== SRSF7 – Serine/arginine-rich splicing factor 7 in Homo sapiens (entries 1 to 300 of 1200) ==

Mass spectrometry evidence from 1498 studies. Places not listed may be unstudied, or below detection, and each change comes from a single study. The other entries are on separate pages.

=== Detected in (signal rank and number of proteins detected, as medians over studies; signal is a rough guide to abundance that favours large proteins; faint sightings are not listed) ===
OV231 cells; no. 47 of 7200 (1 study)
medulloblastoma tumor; no. 57 of 8300 (1 study)
cortical plate; no. 45 of 2600 (1 study)
skin tumor; no. 85 of 6500 (1 study)
oral squamous cell carcinoma; no. 72 of 4600 (1 study)
Merkel cell carcinoma xenograft tumor (Homo sapiens with Mus musculus); no. 120 of 11000 (1 study)
HSC-6 cells; no. 74 of 3200 (1 study)
colon cancer cells; no. 100 of 6100 (1 study)
ventricular zone; no. 71 of 2600 (1 study)
OVCAR-3 cells; no. 130 of 7300 (3 studies, 79 to 240)
diffuse intrinsic pontine glioma cells; no. 77 of 2600 (1 study)
NT2 cells; no. 120 of 6100 (2 studies, 70 to 170)
IMR-32 cells; no. 87 of 3200 (1 study)
OPM-2 cells; no. 140 of 8100 (1 study)
IMR-90 cells; no. 150 of 7500 (1 study)
PEO1 cells; no. 140 of 6300 (1 study)
medulloblastoma; no. 160 of 7700 (2 studies, 49 to 260)
VL-17A cells; no. 140 of 6100 (1 study)
neurons; no. 140 of 5800 (1 study)
LP-1 cells; no. 170 of 8100 (1 study)
hESC-derived organoids; no. 170 of 7200 (1 study)
CHME3 cells; no. 130 of 3800 (1 study)
MFM223 and MDA-MB-231 cells; no. 180 of 6900 (1 study)
double-positive cells; no. 160 of 5800 (1 study)
DAOY cells; no. 170 of 5900 (2 studies, 32 to 300)
kidney organoids; no. 140 of 3800 (2 studies, 110 to 160)
stem cell-derived islets; no. 150 of 4700 (1 study)
cerebellar cortex; no. 63 of 790 (1 study)
choroid plexus organoids; no. 180 of 6300 (1 study)
SCC-25 cells; no. 130 of 3300 (1 study)
H460 cells; no. 160 of 4800 (2 studies)
striatum; no. 69 of 840 (1 study)
IGROV1 cells; no. 170 of 5200 (1 study)
trophectoderm-like cells; no. 220 of 8600 (1 study)
pluripotent stem cells; no. 190 of 5600 (1 study)
1411H cells; no. 110 of 2100 (1 study)
neural progenitor cells; no. 190 of 5700 (5 studies, 190 to 660)
chorionic villus; no. 67 of 680 (1 study)
B-ALL cells; no. 110 of 1800 (1 study)
cardiac microtissue; no. 150 of 3300 (1 study)
MAST109 cells; no. 260 of 8700 (1 study)
SH-SY5Y cells; no. 240 of 7100 (16 studies, middle half 210 to 560)
telencephalic organoids; no. 220 of 5900 (1 study)
BE(2)-C cells; no. 210 of 5400 (2 studies, 140 to 280)
A2780 cells; no. 220 of 6100 (4 studies, 160 to 1100)
medial ganglionic eminence; no. 79 of 760 (1 study)
A375R cells; no. 220 of 5600 (1 study)
skeletal muscle organoids; no. 89 of 920 (1 study)
duodenum; no. 110 of 1300 (2 studies, 64 to 150)
NBL-S cells; no. 190 of 3900 (1 study)
hematopoietic stem cells; no. 180 of 3500 (1 study)
imBMEP-A cells; no. 180 of 3500 (1 study)
OV81.2 cells; no. 260 of 7200 (1 study)
iPSC-derived midbrain progenitor cells; no. 250 of 6700 (1 study)
prostate cancer cells; no. 200 of 4500 (4 studies, 83 to 310)
metastatic pancreatic ductal adenocarcinoma tumor; no. 250 of 7000 (1 study)
JHOC-5 cells; no. 250 of 6900 (2 studies, 240 to 270)
AML cells; no. 240 of 6000 (3 studies, 150 to 250)
DU145 cells; no. 240 of 6200 (2 studies, 230 to 250)
lateral ganglionic eminence; no. 85 of 770 (1 study)
iPSC-derived cardiac cells; no. 250 of 6800 (1 study)
ES-2 cells; no. 220 of 4800 (1 study)
teratoma; no. 180 of 3400 (1 study)
CD8+ CAR-T cells; no. 250 of 6400 (1 study)
dorsal subventricular zone; no. 87 of 770 (1 study)
patient-derived glioblastoma cells; no. 200 of 4100 (1 study)
cerebellar white matter; no. 94 of 890 (1 study)
NIH:OVCAR-3 cells; no. 220 of 4900 (1 study)
HK-2 cells; no. 220 of 4600 (2 studies, 130 to 310)
leukemic stem/progenitor cells; no. 290 of 7800 (1 study)
iPSC-derived dopaminergic neurons; no. 310 of 8800 (1 study)
AC16 cells; no. 260 of 6500 (2 studies, 200 to 330)
RD cells; no. 290 of 7700 (2 studies, 250 to 330)
mobilized peripheral blood CD34+ cells; no. 300 of 8300 (1 study)
HEK293 Flp-In cells; no. 300 of 8400 (1 study)
SK-MEL-147 cells; no. 300 of 8000 (1 study)
bone marrow; no. 210 of 3800 (2 studies, 180 to 240)
Mast97 cells; no. 320 of 8700 (1 study)
H1975 cells; no. 190 of 3000 (1 study)
thymus; no. 190 of 3100 (1 study)
KCNR cells; no. 320 of 8700 (1 study)
brainstem organoids; no. 190 of 3000 (1 study)
iPSC-derived skeletal muscle cells; no. 120 of 1200 (1 study)
K562 cells; no. 270 of 5900 (21 studies, middle half 210 to 750)
ChiPS4 cells; no. 220 of 3900 (1 study)
chronic lymphocytic leukemia cells; no. 220 of 3800 (3 studies, 170 to 450)
NLF cells; no. 210 of 3600 (1 study)
Huh7 cells; no. 290 of 6500 (14 studies, middle half 210 to 800)
BLM cells; no. 310 of 7700 (1 study)
lymphoma cell lines; no. 340 of 9100 (1 study)
MV4-11 cells; no. 290 of 6300 (6 studies, 120 to 380)
differentiated neurons; no. 200 of 3200 (1 study)
HepG2 cells; no. 280 of 5800 (21 studies, middle half 180 to 430)
differentiated SH-SY5Y cells; no. 130 of 1300 (1 study)
pelvis bone marrow; no. 270 of 5500 (1 study)
JSQ-3 cells; no. 210 of 3300 (1 study)
cortical neurons; no. 170 of 2200 (1 study)
cardiac organoids; no. 270 of 5200 (2 studies, 240 to 290)
SW480 cells; no. 300 of 6500 (9 studies, middle half 290 to 440)
SUP-T1 cells; no. 190 of 2700 (2 studies, 99 to 290)
H441 cells; no. 330 of 7600 (3 studies, 280 to 450)
H1299 cells; no. 320 of 7300 (3 studies, 280 to 730)
neural retina; no. 110 of 810 (1 study)
colorectal adenoma; no. 270 of 5200 (2 studies, 260 to 280)
ML-2 cells; no. 290 of 5800 (1 study)
subplate; no. 110 of 830 (1 study)
MO3.13 cells; no. 160 of 1700 (3 studies, 120 to 330)
endometrium; no. 240 of 4000 (1 study)
EBC-1 cells; no. 270 of 5000 (2 studies, 220 to 320)
SQ20B cells; no. 220 of 3200 (1 study)
CaOV3 cells; no. 280 of 5000 (1 study)
A431 cells; no. 310 of 6200 (4 studies, 210 to 830)
brain organoids (Homo sapiens with Oropouche virus); no. 280 of 5200 (1 study)
OVSAHO cells; no. 280 of 5000 (1 study)
T-REx-293 cells; no. 330 of 7100 (2 studies, 150 to 510)
cerebral organoids; no. 290 of 5400 (9 studies, middle half 190 to 450)
iPSC-derived podocytes; no. 230 of 3400 (1 study)
Flp-In 293 cells; no. 350 of 7700 (1 study)
gastric cancer cell lines; no. 350 of 7500 (1 study)
OCI-AML3 cells; no. 260 of 4300 (3 studies, 120 to 370)
vertebra bone marrow; no. 300 of 5400 (1 study)
HMy2.C1R cells; no. 350 of 7700 (1 study)
HEK293 cells; no. 290 of 5200 (53 studies, middle half 180 to 420)
lung adenocarcinoma; no. 280 of 4800 (2 studies, 190 to 360)
melanoma tumor; no. 210 of 2700 (1 study)
RS4;11 cells; no. 310 of 5800 (1 study)
HT-29 cells; no. 340 of 7100 (6 studies, 30 to 2000)
peripheral blood leukocytes; no. 260 of 4100 (1 study)
induced pluripotent stem cells; no. 340 of 7000 (20 studies, middle half 240 to 540)
UT-7 cells; no. 310 of 5900 (1 study)
LS174T cells; no. 280 of 4700 (2 studies, 140 to 420)
SKM-1 cells; no. 320 of 6000 (1 study)
hCMEC/D3 cells; no. 310 of 5500 (2 studies, 290 to 320)
HEL92.1.7 cells; no. 320 of 5800 (1 study)
RH36 cells; no. 270 of 4300 (1 study)
BeWo b30 cells; no. 260 of 4000 (1 study)
EOL-1 cells; no. 320 of 5900 (1 study)
NCI-H23 cells; no. 310 of 5400 (2 studies, 200 to 410)
ABC-1 cells; no. 240 of 3300 (1 study)
HCT-15 cells; no. 320 of 5900 (2 studies, 290 to 350)
transplanted colon organoids; no. 290 of 4700 (1 study)
LGG275 astrocytoma cells; no. 310 of 5300 (1 study)
RPMI-8226 cells; no. 300 of 4900 (3 studies, 220 to 810)
KARPAS-45 cells; no. 250 of 3400 (1 study)
NT2-D1 cells; no. 310 of 5000 (1 study)
KG-1a cells; no. 340 of 6000 (1 study)
MM6 cells; no. 340 of 5900 (1 study)
RCC4 cells; no. 350 of 6300 (1 study)
pluripotent stem cell-derived neurons; no. 280 of 4100 (1 study)
CuFi-5 cells; no. 270 of 3700 (1 study)
lung airway cells; no. 170 of 1500 (1 study)
HAP1 cells; no. 370 of 7000 (11 studies, middle half 230 to 890)
intermediate monocytes; no. 280 of 4100 (1 study)
peripheral blood leukemia cells; no. 330 of 5600 (3 studies, 280 to 370)
A549-ACE2 cells (Homo sapiens with Severe acute respiratory syndrome coronavirus 2); no. 340 of 5700 (3 studies, 280 to 810)
brain endothelial cells; no. 410 of 8500 (1 study)
MOLM-13 cells; no. 340 of 5800 (3 studies, 39 to 360)
EGI-1 cells; no. 340 of 5800 (1 study)
ME-1 cells; no. 340 of 5800 (1 study)
OCI-AML2 cells; no. 330 of 5200 (2 studies, 250 to 410)
iPSC-derived cardiomyocytes; no. 310 of 4600 (8 studies, middle half 280 to 480)
embryo; no. 160 of 1200 (1 study)
AML blasts; no. 320 of 5000 (1 study)
neuroblastoma cells; no. 240 of 2700 (2 studies, 56 to 420)
intestine; no. 220 of 2400 (2 studies, 150 to 290)
umbilical cord blood; no. 210 of 2200 (1 study)
SK-N-SH cells; no. 260 of 3300 (1 study)
MEG-01 cells; no. 390 of 7300 (2 studies, 350 to 440)
SK-N-SH cells (Homo sapiens with West Nile virus); no. 260 of 3200 (1 study)
MD55A3 cells; no. 410 of 7700 (1 study)
A549-ACE2 cells (Homo sapiens with Severe acute respiratory syndrome-related coronavirus); no. 350 of 5700 (1 study)
spinal cord; no. 130 of 820 (1 study)
embryonic stem cells; no. 390 of 7100 (6 studies, 110 to 1700)
SIG-M5 cells; no. 360 of 5800 (1 study)
SW1463 cells; no. 430 of 8600 (1 study)
NCI-H660 cells; no. 450 of 9500 (1 study)
A549-ACE2 cells; no. 350 of 5700 (3 studies, 300 to 870)
prostate cancer organoids; no. 400 of 7100 (1 study)
kidney endothelial cells; no. 430 of 8500 (1 study)
pancreatic cancer cells; no. 370 of 6300 (3 studies, 270 to 390)
lung endothelial cells; no. 440 of 8500 (1 study)
HT-1080 cells; no. 340 of 5000 (5 studies, 220 to 750)
HMC3 cells; no. 430 of 8100 (2 studies, 240 to 620)
neuroepithelial stem cells; no. 270 of 3200 (1 study)
HEK293T cells; no. 340 of 5100 (48 studies, middle half 230 to 570)
peripheral blood AML blasts; no. 360 of 5500 (1 study)
iPSC-derived cardiomyocyte differentiation culture; no. 320 of 4400 (1 study)
PLB-985 cells; no. 370 of 5900 (1 study)
SD-1 cells; no. 370 of 5700 (1 study)
SK-BR-3 cells; no. 360 of 5600 (3 studies, 99 to 3600)
Burkitt lymphoma tumor; no. 340 of 4900 (1 study)
P12-ICHIKAWA cells; no. 280 of 3300 (1 study)
Huh7 cells (Homo sapiens with Dengue virus); no. 210 of 1800 (1 study)
stem cell-derived cerebral organoids; no. 370 of 5600 (1 study)
THP-1 cells; no. 330 of 4400 (19 studies, middle half 220 to 420)
SK-N-BE(2) cells (Homo sapiens with Human alphaherpesvirus 3); no. 370 of 5600 (1 study)
N/TERT-1 keratinocytes; no. 410 of 6900 (1 study)
dentate gyrus; no. 350 of 4900 (1 study)
KURAMOCHI cells; no. 360 of 5100 (1 study)
NCI-H2030 cells; no. 380 of 5600 (2 studies, 320 to 430)
MDA-MB-415 cells; no. 320 of 4000 (1 study)
Ramos cells; no. 340 of 4500 (5 studies, 260 to 700)
Jurkat cells; no. 390 of 5900 (18 studies, middle half 280 to 690)
KM12SM cells; no. 410 of 6700 (1 study)
naive T cells; no. 370 of 5400 (1 study)
SK-N-SH cells (Homo sapiens with Japanese encephalitis virus); no. 290 of 3200 (1 study)
bone marrow leukemic blasts; no. 240 of 2200 (1 study)
HUVEC-CS cells; no. 390 of 5900 (1 study)
KG-1 cells; no. 400 of 6000 (1 study)
ALL-SIL cells; no. 290 of 3300 (1 study)
HD-MB03 cells; no. 340 of 4300 (2 studies, 160 to 520)
HGEK-16 gingival keratinocytes; no. 280 of 3100 (1 study)
OCI-AML5 cells; no. 390 of 5900 (1 study)
HMEC-1 cells; no. 300 of 3300 (1 study)
MM.1S cells; no. 390 of 5600 (8 studies, middle half 280 to 550)
SK-MEL-2 cells; no. 420 of 6600 (1 study)
bile duct; no. 270 of 2800 (2 studies, 260 to 290)
colon organoids; no. 300 of 3300 (3 studies, 150 to 1400)
KM12C cells; no. 430 of 6800 (1 study)
AGS cells; no. 380 of 5300 (3 studies, 380 to 420)
BT40 cells; no. 360 of 4600 (1 study)
H9 embryonic stem cells; no. 350 of 4600 (1 study)
endothelial colony forming cells; no. 480 of 8300 (1 study)
SW620 cells; no. 370 of 5000 (6 studies, 130 to 520)
HPB-ALL cells; no. 300 of 3200 (1 study)
NCI-H1975 cells; no. 390 of 5500 (2 studies, 340 to 450)
PSN1 cells; no. 500 of 8900 (1 study)
143B cells; no. 360 of 4500 (1 study)
cardiac endothelial cells; no. 490 of 8400 (1 study)
LOUCY cells; no. 320 of 3600 (1 study)
acute myeloid leukemia cells; no. 350 of 4300 (1 study)
HSB-2 cells; no. 310 of 3300 (1 study)
liver endothelial cells; no. 500 of 8400 (1 study)
Mono-Mac-6 cells; no. 420 of 6000 (1 study)
SK-MEL-239 cells; no. 370 of 4700 (1 study)
skull bone marrow; no. 360 of 4300 (1 study)
HEK293T cells (Homo sapiens with Severe acute respiratory syndrome coronavirus 2); no. 390 of 5200 (1 study)
MelJuSo cells; no. 390 of 5000 (2 studies, 330 to 440)
Expi293F cells; no. 320 of 3400 (1 study)
OMM2.3 cells; no. 310 of 3300 (1 study)
LN-18 cells; no. 260 of 2300 (1 study)
regulatory T cells; no. 310 of 3100 (1 study)
Calu-3 cells; no. 480 of 7400 (2 studies, 330 to 620)
iPSC-derived cardioids; no. 380 of 4600 (1 study)
SET-2 cells; no. 430 of 5900 (1 study)
adipose-derived stem cells; no. 310 of 3100 (1 study)
SK-N-BE(2)-C cells; no. 380 of 4700 (1 study)
SUM159PT cells; no. 420 of 5600 (6 studies, 47 to 3400)
neural stem cells; no. 510 of 8400 (2 studies, 340 to 690)
T-ALL cells; no. 390 of 4800 (2 studies, 86 to 690)
HEL cells; no. 420 of 5500 (1 study)
PL-21 cells; no. 430 of 5700 (1 study)
JeKo-1 cells; no. 420 of 5500 (1 study)
kidney tubules; no. 400 of 5000 (1 study)
conventional CD4+ T cells; no. 310 of 3000 (1 study)
jejunal enteroids; no. 470 of 6700 (1 study)
MIA PaCa-2 cells; no. 410 of 5100 (13 studies, middle half 220 to 590)
U251 cells; no. 420 of 5400 (3 studies, 220 to 480)
SU-DIPGXIII cells; no. 290 of 2600 (1 study)
neural stem cell spheroids; no. 300 of 2600 (1 study)
pheochromocytoma cells; no. 350 of 3600 (1 study)
PEER cells; no. 340 of 3400 (1 study)
astrocytes (Homo sapiens with Human immunodeficiency virus 1 with Severe acute respiratory syndrome coronavirus 2); no. 430 of 5600 (1 study)
RKO cells; no. 420 of 5200 (9 studies, middle half 400 to 610)
CCRF-CEM cells; no. 350 of 3600 (1 study)
WM239A cells; no. 490 of 7200 (1 study)
A375 cells; no. 440 of 5600 (16 studies, middle half 270 to 530)
Huh7 xenograft tumor (Homo sapiens with Mus musculus); no. 390 of 4400 (1 study)
LUHMES cells; no. 400 of 4700 (2 studies, 180 to 630)
blood outgrowth endothelial cells; no. 540 of 8300 (1 study)
SK-OV-3 cells; no. 370 of 3900 (5 studies, 230 to 470)
THP-1 cells (Homo sapiens with Semliki Forest virus); no. 420 of 4900 (1 study)
NB4 cells; no. 420 of 4900 (2 studies, 340 to 490)
LM3 cells; no. 430 of 5300 (1 study)
HCT116 cells; no. 430 of 5100 (34 studies, middle half 370 to 900)
SK-N-BE(2) cells; no. 490 of 6600 (2 studies, 380 to 600)
DKFZ-BT40 cells; no. 450 of 5600 (1 study)
DLD-1 cells; no. 370 of 3800 (9 studies, middle half 340 to 400)
CD34+ hematopoietic stem/progenitor cells; no. 500 of 7000 (1 study)
frontal lobe; no. 330 of 3000 (1 study)
A549 cells; no. 480 of 6200 (30 studies, middle half 390 to 750)
endometrial organoids; no. 200 of 1100 (1 study)
maternal-fetal contact region; no. 210 of 1200 (1 study)
induced neurons; no. 460 of 5900 (5 studies, 120 to 880)
microglia; no. 520 of 7200 (1 study)
RERF-LC-KJ cells; no. 350 of 3300 (1 study)
MOLT-16 cells; no. 350 of 3400 (1 study)
CD3+ T cells; no. 340 of 3100 (1 study)
SW48 cells; no. 360 of 3400 (1 study)
intrahepatic cholangiocarcinoma cell lines; no. 320 of 2700 (1 study)
Purkinje cells; no. 360 of 3400 (1 study)
cultured cancer cells; no. 560 of 8300 (1 study)
GAMG cells; no. 530 of 7400 (1 study)
22Rv1 cells; no. 440 of 5100 (8 studies, middle half 250 to 520)
Huh7 cells (Homo sapiens with Zika virus); no. 260 of 1800 (1 study)
LNCaP AI cells; no. 520 of 6700 (1 study)
DKFZ-BT66 cells; no. 480 of 5700 (1 study)
tumor pericytes; no. 470 of 5600 (1 study)
CD34+ bone marrow cells; no. 400 of 4100 (1 study)
CHLA-266 cells; no. 330 of 2700 (1 study)